## A0A3Q2U1U6, RRM domain-containing protein, Gallus gallus

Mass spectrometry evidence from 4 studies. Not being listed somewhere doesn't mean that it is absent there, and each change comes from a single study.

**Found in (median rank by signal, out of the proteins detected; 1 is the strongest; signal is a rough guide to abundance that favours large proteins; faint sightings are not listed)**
chondrogenic micromass culture [#990 of 5900 (1 study)]
bursa of Fabricius (Gallus gallus with Reticuloendotheliosis virus) [#1700 of 5600 (1 study)]
midbrain [#3000 of 5800 (1 study)]

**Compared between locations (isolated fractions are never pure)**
Gallus gallus embryo cells | migrasomes (collagen) vs cell body | 4.5× lower (n=3)
Gallus gallus embryo cells | migrasomes (trypsin) vs cell body | 4.2× lower (n=2)